Title: Zea mays P08440 Fructose-bisphosphate aldolase, cytoplasmic isozyme

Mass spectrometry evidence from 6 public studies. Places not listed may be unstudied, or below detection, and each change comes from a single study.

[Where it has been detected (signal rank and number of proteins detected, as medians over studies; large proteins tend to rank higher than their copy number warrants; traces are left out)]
callus	#25 of 1400 (1 study)
embryo	#41 of 1700 (1 study)
root	#40 of 1600 (2 studies, 33 to 47)

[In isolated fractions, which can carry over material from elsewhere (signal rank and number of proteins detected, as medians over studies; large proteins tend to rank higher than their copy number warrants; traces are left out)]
root apoplast, apoplastic fluid	#8 of 1200 (1 study)
leaf, depleted of abundant proteins	#130 of 2100 (1 study)
root, soluble fraction	#120 of 1100 (1 study)